**Dennd5a, DENN domain-containing protein 5A in Mus musculus**

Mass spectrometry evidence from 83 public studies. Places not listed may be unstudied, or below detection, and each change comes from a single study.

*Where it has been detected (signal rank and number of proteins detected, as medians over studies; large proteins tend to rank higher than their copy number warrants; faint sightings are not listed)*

calvaria  #210 of 4600 (1 study)
pelvis  #1600 of 6100 (1 study)
Hoxb8-derived neutrophils  #1500 of 3900 (1 study)
forearm bone  #2100 of 6400 (1 study)
cardiac outflow tract  #2100 of 6200 (1 study)
adipose tissue  #2200 of 6500 (1 study)
glomeruli  #2700 of 9700 (1 study)
femur  #2600 of 6200 (1 study)
spinal cord macrophages  #3200 of 8400 (1 study)
thalamus  #3500 of 8800 (1 study)
retina  #2900 of 5900 (2 studies, 2300 to 3400)
lung neutrophils  #2500 of 4200 (1 study)
bone marrow neutrophils  #2600 of 4200 (1 study)
kidney  #4200 of 11000 (1 study)
spinal cord stem cell cultures  #3000 of 4900 (1 study)
cerebral cortex  #3800 of 7900 (2 studies, 3500 to 4000)
forebrain  #3700 of 7600 (1 study)
nucleus accumbens  #3200 of 5400 (1 study)
kidney glomerulus  #4100 of 8800 (1 study)
blood myeloid cells  #3400 of 6000 (1 study)
liver endothelial cells  #2900 of 4100 (1 study)
lung fibroblasts  #3800 of 7100 (1 study)
brain  #4000 of 7500 (9 studies, middle half 3700 to 4400)
embryonic fibroblasts  #4200 of 8300 (4 studies, 1200 to 5100)
B cells  #4100 of 7500 (1 study)
embryo head  #4200 of 7400 (1 study)
podocytes  #4200 of 7400 (1 study)
striatum  #4400 of 7800 (3 studies, 2200 to 5100)
cerebellum  #4100 of 6700 (4 studies, 3000 to 4400)
hippocampus  #4200 of 7300 (5 studies, 3700 to 5200)
liver  #4600 of 7900 (5 studies, 3600 to 5000)
lung  #4200 of 6600 (7 studies, 3100 to 6200)
B16-F10 cells  #4500 of 7400 (1 study)
subcutaneous adipose tissue  #4900 of 8700 (1 study)
MH22a cells  #4200 of 6300 (1 study)
prefrontal cortex  #4300 of 6200 (1 study)
visceral adipose tissue  #5200 of 8700 (1 study)
CD8+ T cells  #5000 of 7900 (1 study)
Th2 cells  #4700 of 7100 (1 study)
hippocampal neurons  #5100 of 8000 (1 study)
testis  #5500 of 8900 (2 studies, 4100 to 6800)
brown adipose tissue  #5200 of 7900 (1 study)
cortical neurons  #5500 of 8600 (1 study)
thoracic aorta  #5300 of 7900 (1 study)

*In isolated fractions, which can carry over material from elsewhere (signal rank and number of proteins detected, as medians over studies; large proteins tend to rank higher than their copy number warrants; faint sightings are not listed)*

C2C12 cells, extracellular vesicles  #86 of 540 (1 study)
bone marrow neutrophils, neutrophil extracellular traps  #550 of 4600 (1 study)
bone marrow neutrophils, neutrophil extracellular traps (Mus musculus with SFTS virus)  #640 of 4200 (1 study)
inferior colliculus, synaptosome-enriched P2 fraction  #810 of 4700 (1 study)

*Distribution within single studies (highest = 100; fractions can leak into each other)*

brain 100, kidney 59, liver 48

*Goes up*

CD3/CD28 activation for 48 h vs non-stimulated, empty vector, in primary CD4+ T cells from mice transduced with an empty vector: 2.2× (n=4)
day 3 vs day 0 of reprogramming, CYLD-deficient, in mouse embryonic fibroblasts and early iPSC colonies during reprogramming with Yamanaka factors: 2× (n=3)
tirapazamine-resistant subline (kept in 5 µM tirapazamine) vs parental line, in mouse MH22a hepatoma cells: 1.4× (n=3)

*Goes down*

activated vs naive, in primary B cells from mouse lymph nodes: 16× (n=3)
LPS and IL-4 (24 h) vs naive, in CD19+ B cells sorted from lymph nodes of adult C57BL/6 mice: 1.8× (n=3)
anti-IgM + anti-CD40 + IL-4 (40 h) vs naive, in B cells purified from lymph nodes of adult C57BL/6 mice: 3.1× (n=3)
anti-IgM + IL-4 (40 h) vs naive, in B cells purified from lymph nodes of adult C57BL/6 mice: 2.9× (n=3)
6-AN/Cys@ZIF-8 (24 h) vs untreated, in mouse Hepa1-6 hepatoma cells: 1.8× (n=4)
Pkp2 conditional knockout vs control, in right ventricle of mice: 1.3× (n=5)
hypoxia vs normoxia, wild type, in murine T cells: 1.6× (n=4)

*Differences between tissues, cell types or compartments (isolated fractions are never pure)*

kidney vs brain, in Mus musculus: 1.7× lower (n=2)
liver vs brain, in Mus musculus: 2.1× lower (n=2)
nucleus vs whole cell input, in mouse neural stem cells: 2.9× lower (n=4)

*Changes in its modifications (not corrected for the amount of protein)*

S1085 phosphorylation (Q6PAL8): BCNU and auranofin (2 h) vs untreated, both without insulin, in 3T3-L1 adipocytes differentiated in culture from fibroblasts: 1.9× lower (n=4)
S1085 phosphorylation (Q6PAL8): BCNU and auranofin (2 h) vs untreated, both stimulated with insulin, in 3T3-L1 adipocytes differentiated in culture from fibroblasts: 2× lower (n=4)
S1085 phosphorylation (Q6PAL8): insulin (100 nM, 10 min) vs no insulin, in control cells, in mouse 3T3-L1 adipocytes differentiated in culture: 1.7× lower (n=6)
S1085 phosphorylation (Q6PAL8): dexamethasone vs untreated, both insulin-stimulated, in mouse 3T3-L1 adipocytes differentiated in culture: 2× lower (n=4)
S1085 phosphorylation (Q6PAL8): dexamethasone vs untreated, both unstimulated, in mouse 3T3-L1 adipocytes differentiated in culture: 3.4× lower (n=4)
S1085 phosphorylation (Q6PAL8): enalapril and metoprolol vs saline, in sham-operated mice, in left ventricle tissue of adult mice: 2.8× higher (n=6)
S1085 phosphorylation (Q6PAL8): 32 °C vs 37 °C, both in 350 mOsm/l medium, in quiescent primary lung fibroblasts from mice, grown to confluence in culture: 1.5× higher (n=2)
S1087 phosphorylation (Q6PAL8): dexamethasone vs untreated, both unstimulated, in mouse 3T3-L1 adipocytes differentiated in culture: 4.8× lower (n=4)
S1096 phosphorylation (Q6PAL8): 4OHT induction of cRAF-ErT2 (2 h) vs non-induced, both with DMSO, in Erk1-knockout, Erk2-null mouse embryonic stem cells expressing analogue-sensitive Erk2 Q103A and inducible cRAF-ErT2: 1.5× lower (n=3)
S193 phosphorylation (Q6PAL8): TrkC D240A;D242A knock-in vs wild type, in cortex of 4-6 week-old mice: 1.6× higher (n=4)
S482 phosphorylation (Q6PAL8): TrkC D240A;D242A knock-in vs wild type, in cortex of 4-6 week-old mice: 1.4× higher (n=4)
S851 phosphorylation (Q6PAL8): long-acting glucagon analogue vs vehicle, chow diet, in liver of mice: 1.7× higher (n=4)
S851 phosphorylation (Q6PAL8): compound 258 (2 h) vs vehicle (2 h), in muscle bundles of mice: 2.3× higher (n=5)
S851 phosphorylation (Q6PAL8): compound 258 (30 min) vs vehicle (30 min), in muscle bundles of mice: 1.8× higher (n=5)
T1079 phosphorylation (Q6PAL8): BCNU and auranofin (2 h) vs untreated, both without insulin, in 3T3-L1 adipocytes differentiated in culture from fibroblasts: 2× lower (n=4)
T1079 phosphorylation (Q6PAL8): BCNU and auranofin (2 h) vs untreated, both stimulated with insulin, in 3T3-L1 adipocytes differentiated in culture from fibroblasts: 2× lower (n=4)
T1079 phosphorylation (Q6PAL8): insulin (100 nM, 10 min) vs no insulin, in control cells, in mouse 3T3-L1 adipocytes differentiated in culture: 1.7× lower (n=6)
T1079 phosphorylation (Q6PAL8): dexamethasone vs untreated, both insulin-stimulated, in mouse 3T3-L1 adipocytes differentiated in culture: 2.1× lower (n=4)
T1079 phosphorylation (Q6PAL8): dexamethasone vs untreated, both unstimulated, in mouse 3T3-L1 adipocytes differentiated in culture: 3.9× lower (n=4)
T1079 phosphorylation (Q6PAL8): ruxolitinib and EPO vs EPO alone, wild-type JAK2, in mouse Ba/F3 pro-B cells expressing JAK2: 1.5× higher (n=4)
T1079 phosphorylation (Q6PAL8): MEK inhibitor vs DMSO, in mouse Ba/F3 pro-B cells expressing JAK2 V617F: quantified only in DMSO (n=4)
T1079 phosphorylation (Q6PAL8): enalapril and metoprolol vs saline, in sham-operated mice, in left ventricle tissue of adult mice: 3.6× higher (n=6)
T1079 phosphorylation (Q6PAL8): 32 °C vs 37 °C, both in 350 mOsm/l medium, in quiescent primary lung fibroblasts from mice, grown to confluence in culture: 2× higher (n=2)
T839 phosphorylation (Q6PAL8): HBSS starvation (1 h) vs fed DMEM, in ULK1-re-expressing cells, in ULK1/ULK2 double knockout mouse embryonic fibroblasts: 1.7× higher (n=5)